**dip3 (DIP3), Oryza sativa**

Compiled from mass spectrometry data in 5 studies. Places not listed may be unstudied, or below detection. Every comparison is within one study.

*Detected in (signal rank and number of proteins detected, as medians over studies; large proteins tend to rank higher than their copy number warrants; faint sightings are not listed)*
- shoot — no. 98 of 4300 (1 study)
- leaf (Oryza sativa with Schizotetranychus oryzae) — no. 38 of 510 (1 study)
- shoot (Oryza sativa with Rhizoctonia solani) — no. 120 of 4300 (1 study)
- leaf — no. 240 of 1300 (3 studies, 86 to 1100)
- seedling — no. 670 of 4200 (1 study)

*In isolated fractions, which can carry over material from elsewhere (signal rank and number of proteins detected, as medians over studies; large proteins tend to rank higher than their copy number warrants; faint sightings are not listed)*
- shoot, extracellular vesicles (Oryza sativa with Rhizoctonia solani) — no. 400 of 3300 (1 study)
- shoot, extracellular vesicles — no. 560 of 3900 (1 study)

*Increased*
- Schizotetranychus oryzae infestation vs control — leaves of greenhouse-grown Oryza sativa cv. Nipponbare plants — 1.9× (n=3)